Homo sapiens PDCD2L, Programmed cell death protein 2-like (entries 1 to 173 of 346)

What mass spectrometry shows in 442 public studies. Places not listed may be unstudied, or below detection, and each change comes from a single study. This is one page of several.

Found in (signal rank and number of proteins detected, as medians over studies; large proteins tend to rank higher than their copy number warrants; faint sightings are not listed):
- Flp-In 293 cells; no. 1200 of 7700 (1 study)
- H1299 cells; no. 1200 of 7300 (3 studies, 1100 to 4100)
- PSN1 cells; no. 1700 of 8900 (1 study)
- epithelial cells; no. 1000 of 2900 (1 study)
- MEG-01 cells; no. 1700 of 7400 (1 study)
- lymphoma cell lines; no. 2000 of 9100 (1 study)
- HEK293A cells; no. 1400 of 4400 (1 study)
- HEK293 Flp-In cells; no. 2100 of 8400 (1 study)
- OPM-2 cells; no. 2100 of 8100 (1 study)
- T-REx-293 cells; no. 2000 of 7100 (2 studies, 1500 to 2400)
- SK-N-BE(2) cells; no. 2000 of 7600 (1 study)
- LP-1 cells; no. 2200 of 8100 (1 study)
- HUVEC-CS cells; no. 1900 of 5900 (1 study)
- head and neck squamous cell carcinoma tumor; no. 2400 of 9200 (1 study)
- QBI-293 cells; no. 2100 of 7000 (1 study)
- SCaBER cells; no. 1800 of 5400 (1 study)
- SW1463 cells; no. 2300 of 8600 (1 study)
- Flp-In T-REx 293 cells; no. 2300 of 8300 (1 study)
- HEK293 cells; no. 2000 of 6400 (41 studies, middle half 1600 to 2400)
- BLM cells; no. 2200 of 7700 (1 study)
- HEL cells; no. 1900 of 5500 (1 study)
- DU145 cells; no. 2000 of 6200 (2 studies, 1900 to 2200)
- NCI-H660 cells; no. 2500 of 9500 (1 study)
- HSC-6 cells; no. 1500 of 3200 (1 study)
- H460 cells; no. 2200 of 6500 (1 study)
- LNCaP cells; no. 2200 of 6600 (3 studies, 2000 to 3500)
- A549 cells (Homo sapiens with Influenza B virus); no. 2000 of 5300 (1 study)
- UT-7 cells; no. 2100 of 5900 (1 study)
- RPMI-8226 cells; no. 2200 of 6200 (2 studies, 1700 to 2600)
- neural progenitor cells; no. 2400 of 7500 (2 studies, 1200 to 3600)
- MFM223 and MDA-MB-231 cells; no. 2300 of 6900 (1 study)
- Jurkat cells; no. 2400 of 7500 (9 studies, middle half 1900 to 2600)
- iPSC-derived cardiomyocyte differentiation culture; no. 1900 of 4400 (1 study)
- A549 cells (Homo sapiens with Human adenovirus C serotype 5); no. 2200 of 5600 (1 study)
- CD8+ T cells; no. 1600 of 2900 (1 study)
- SW480 and SW620 cells; no. 1800 of 3700 (1 study)
- SK-MEL-147 cells; no. 2700 of 8000 (1 study)
- SUM159PT cells; no. 2400 of 6400 (3 studies, 1300 to 4300)
- PANC-1 and stellate cell co-culture; no. 1400 of 2200 (1 study)
- SCC13 cells; no. 2000 of 4400 (1 study)
- SW480 cells; no. 2700 of 7400 (6 studies, 1800 to 3400)
- induced pluripotent stem cells; no. 2800 of 7800 (13 studies, middle half 2200 to 3200)
- SK-MEL-28 cells; no. 3300 of 11000 (1 study)
- HEK293T cells; no. 2500 of 6200 (31 studies, middle half 1300 to 2800)
- K562 cells; no. 2500 of 6000 (22 studies, middle half 2400 to 3200)
- NIH:OVCAR-3 cells; no. 2300 of 4900 (1 study)
- Huh7 xenograft tumor (Homo sapiens with Mus musculus); no. 2200 of 4400 (1 study)
- MIA PaCa-2 cells; no. 2700 of 6400 (6 studies, 1500 to 4200)
- A431 cells; no. 3000 of 8000 (2 studies, 2800 to 3200)
- A2780 cells; no. 2900 of 7600 (2 studies, 2500 to 3400)
- iPSC-derived neurons; no. 2900 of 7600 (2 studies, 2800 to 3100)
- A549 cells; no. 2800 of 6900 (21 studies, middle half 2400 to 3400)
- Panc-1 cells; no. 2800 of 6600 (5 studies, 1600 to 3400)
- BT-474 cells; no. 3100 of 8000 (2 studies, 2700 to 3500)
- pluripotent stem cells; no. 2700 of 5600 (1 study)
- 293T cells (Homo sapiens with Severe acute respiratory syndrome coronavirus 2); no. 3100 of 7600 (1 study)
- 293T cells; no. 3200 of 7600 (1 study)
- tumor pericytes; no. 2700 of 5600 (1 study)
- RCC4 cells; no. 2900 of 6300 (1 study)
- colon cancer cells; no. 2900 of 6100 (1 study)
- HAP1 cells; no. 3100 of 7100 (8 studies, middle half 2100 to 3500)
- 1321N1 cells; no. 3800 of 11000 (1 study)
- PLB-985 cells; no. 2800 of 5900 (1 study)
- HL-60 cells; no. 2800 of 5500 (4 studies, 1100 to 3800)
- DLD-1 cells; no. 3100 of 6600 (5 studies, 2200 to 3600)
- MD55A3 cells; no. 3300 of 7700 (1 study)
- UM-UC-3 cells; no. 2700 of 5200 (1 study)
- SK-BR-3 cells; no. 2500 of 4500 (2 studies, 1600 to 3400)
- VL-17A cells; no. 3000 of 6100 (1 study)
- HCT116 cells; no. 2900 of 5800 (23 studies, middle half 2200 to 3200)
- H4 cells; no. 2800 of 5100 (1 study)
- Burkitt lymphoma tumor; no. 2700 of 4900 (1 study)
- H9 embryonic stem cells; no. 2600 of 4600 (1 study)
- dermal fibroblasts; no. 3300 of 7100 (2 studies)
- JeKo-1 cells; no. 2900 of 5500 (1 study)
- GP2d cells; no. 3100 of 6200 (1 study)
- KG-1 cells; no. 3000 of 6000 (1 study)
- HEK293T cells (Homo sapiens with Severe acute respiratory syndrome coronavirus 2); no. 2900 of 5200 (1 study)
- SCC-25 cells; no. 2300 of 3300 (1 study)
- OE33 cells; no. 2900 of 5500 (1 study)
- H441 cells; no. 3500 of 7700 (2 studies, 3100 to 3900)
- HT-29 cells; no. 3500 of 8000 (4 studies, 2000 to 4600)
- Caco-2 cells; no. 3000 of 5800 (2 studies, 2400 to 3700)
- LS180 cells; no. 4100 of 11000 (1 study)
- MCF-7 cells; no. 3400 of 7200 (13 studies, middle half 2700 to 3600)
- brain organoids (Homo sapiens with Oropouche virus); no. 2900 of 5200 (1 study)
- cardiac organoids; no. 3300 of 6600 (1 study)
- SET-2 cells; no. 3100 of 5900 (1 study)
- naive pluripotent stem cells; no. 2600 of 4300 (1 study)
- MDA-MB-231 cells; no. 3200 of 6300 (12 studies, middle half 2900 to 3300)
- NCI-H1975 cells; no. 3600 of 7900 (1 study)
- SaOS-2 cells; no. 3400 of 7000 (1 study)
- MM6 cells; no. 3200 of 5900 (1 study)
- VCaP cells; no. 3300 of 6300 (2 studies, 2700 to 3800)
- KG-1a cells; no. 3200 of 6000 (1 study)
- SW620 cells; no. 3400 of 6700 (4 studies, 2300 to 3700)
- Caco-2 cells (Homo sapiens with Severe acute respiratory syndrome coronavirus 2); no. 3600 of 7400 (1 study)
- MDA-MB-468 cells; no. 3900 of 8800 (2 studies)
- A549-ACE2 cells (Homo sapiens with Severe acute respiratory syndrome coronavirus 2); no. 3100 of 5700 (3 studies, 3000 to 3300)
- MM.1S cells; no. 3400 of 6800 (5 studies, 1700 to 3800)
- SK-MEL-2 cells; no. 3400 of 6600 (1 study)
- blastocyst; no. 3200 of 5800 (1 study)
- 22Rv1 cells; no. 3100 of 5500 (4 studies, 2600 to 4200)
- primary hepatocytes; no. 3100 of 5400 (2 studies, 3000 to 3100)
- Ramos cells; no. 2700 of 4200 (3 studies, 1300 to 2700)
- HCT-15 cells; no. 3200 of 5900 (2 studies, 3100 to 3300)
- Huh7 cells; no. 3700 of 7600 (7 studies, 2300 to 5100)
- HEL92.1.7 cells; no. 3300 of 5800 (1 study)
- HT-1080 cells; no. 3500 of 6600 (4 studies, 2100 to 5600)
- A375 cells; no. 3300 of 5900 (10 studies, middle half 3100 to 3400)
- RKO cells; no. 3500 of 6500 (4 studies, 1700 to 3900)
- SNU-C5 cells (Homo sapiens with Escherichia coli); no. 4100 of 9100 (1 study)
- KM12 cells; no. 2800 of 4300 (1 study)
- RS4;11 cells; no. 3300 of 5800 (1 study)
- Kasumi-1 cells; no. 3300 of 5900 (1 study)
- induced neurons; no. 4100 of 8700 (2 studies, 3200 to 5000)
- U1 cells (Homo sapiens with Human immunodeficiency virus 1); no. 3500 of 6400 (1 study)
- SNU-C5 cells; no. 3900 of 8000 (1 study)
- U-937 cells; no. 3500 of 6400 (3 studies, 3400 to 4100)
- colorectal tumor; no. 4000 of 8000 (2 studies, 3900 to 4000)
- NCI-H1568 cells; no. 3700 of 7200 (1 study)
- diffuse intrinsic pontine glioma cells; no. 2800 of 4100 (1 study)
- A549 cells (Homo sapiens with Simian adenovirus Y25 with Severe acute respiratory syndrome coronavirus 2); no. 3500 of 6400 (1 study)
- NCI-H2030 cells; no. 3500 of 6200 (1 study)
- A549-ACE2 cells (Homo sapiens with Severe acute respiratory syndrome-related coronavirus); no. 3400 of 5700 (1 study)
- A549-ACE2 cells; no. 3400 of 5700 (3 studies, 3000 to 3400)
- NCI-H23 cells; no. 3300 of 5400 (2 studies, 1500 to 5000)
- HaCaT cells; no. 4100 of 8400 (3 studies, 3900 to 5400)
- cultured breast cell line; no. 3700 of 6900 (1 study)
- Ewing sarcoma cells; no. 3800 of 7300 (1 study)
- trophectoderm-like cells; no. 4200 of 8600 (1 study)
- iPSC-derived midbrain dopaminergic neurons; no. 3700 of 6800 (2 studies, 3000 to 4400)
- T-ALL cells; no. 3900 of 7500 (1 study)
- OCI-Ly1 cells; no. 4000 of 7900 (1 study)
- LS174T cells; no. 3500 of 6000 (1 study)
- cultured cancer cells; no. 4100 of 8300 (1 study)
- MV4-11 cells; no. 3900 of 7400 (3 studies, 3100 to 4600)
- HMy2.C1R cells; no. 4000 of 7700 (1 study)
- T47D cells; no. 3500 of 5900 (1 study)
- HCCLM3 cells; no. 3500 of 5800 (1 study)
- OECM-1 cells; no. 3800 of 6700 (1 study)
- PEO1 cells; no. 3700 of 6300 (1 study)
- AsPC-1 cells; no. 3400 of 5300 (2 studies, 2600 to 4100)
- pancreatic cancer cells; no. 3900 of 7000 (2 studies, 3600 to 4200)
- Mono-Mac-6 cells; no. 3600 of 6000 (1 study)
- neural stem cells; no. 4300 of 8400 (2 studies, 4100 to 4400)
- PC-3 cells; no. 4000 of 7500 (4 studies, 2000 to 4100)
- A375R cells; no. 3500 of 5600 (1 study)
- lung adenocarcinoma cells; no. 3900 of 7100 (2 studies, 2100 to 5800)
- AGS cells; no. 3400 of 5300 (3 studies, 1900 to 3700)
- U-87 MG cells; no. 4200 of 7900 (2 studies, 3800 to 4500)
- RC-K8 cells; no. 4200 of 7800 (1 study)
- Huh7 cells (Homo sapiens with Severe acute respiratory syndrome coronavirus 2); no. 4100 of 7600 (1 study)
- SD-1 cells; no. 3600 of 5700 (1 study)
- endothelial colony forming cells; no. 4300 of 8300 (1 study)
- EA.hy926 cells; no. 4200 of 7900 (2 studies, 2400 to 6000)
- EBC-1 cells; no. 4000 of 7100 (1 study)
- A673 cells; no. 3700 of 5900 (2 studies, 3600 to 3800)
- prostate cancer cells; no. 4700 of 9600 (1 study)
- SKM-1 cells; no. 3700 of 6000 (1 study)
- MRC-5 cells; no. 3700 of 5900 (1 study)
- LS1034 cells; no. 4300 of 7900 (1 study)
- A549-hACE2 cells (Homo sapiens with Severe acute respiratory syndrome coronavirus 2); no. 4000 of 6700 (1 study)
- Calu-3 cells (Homo sapiens with Severe acute respiratory syndrome coronavirus 2); no. 4200 of 7500 (2 studies, 3700 to 4700)
- NALM-6 cells; no. 4400 of 8100 (1 study)
- LPS141 cells; no. 4000 of 6600 (1 study)
- MRC-5 cells (Homo sapiens with Simian adenovirus Y25 with Severe acute respiratory syndrome coronavirus 2); no. 3800 of 5900 (1 study)
- HaCaT cells (Homo sapiens with Human alphaherpesvirus 1); no. 3700 of 5800 (1 study)
- HepG2 cells; no. 4300 of 7800 (10 studies, middle half 3600 to 4800)
- THP-1 cells; no. 3800 of 6100 (4 studies, 2400 to 4100)
- MCF7 and T47D cells; no. 4200 of 7400 (1 study)
- mesenchymal stem cells; no. 4300 of 7500 (1 study)
- A549 cells (Homo sapiens with Influenza A virus); no. 4600 of 8600 (3 studies, 2300 to 5100)